# Hordeum vulgare M0YAP1 – NAC-A/B domain-containing protein

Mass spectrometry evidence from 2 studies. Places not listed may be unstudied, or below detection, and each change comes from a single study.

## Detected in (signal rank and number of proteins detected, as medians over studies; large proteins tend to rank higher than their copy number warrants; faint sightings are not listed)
  root  #190 of 1900 (1 study)
  shoot  #200 of 1800 (1 study)
  root tip  #590 of 3900 (1 study)

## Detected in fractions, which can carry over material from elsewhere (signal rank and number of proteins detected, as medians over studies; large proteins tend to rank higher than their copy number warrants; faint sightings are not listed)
  root tip, chromosome-depleted fraction  #990 of 4200 (1 study)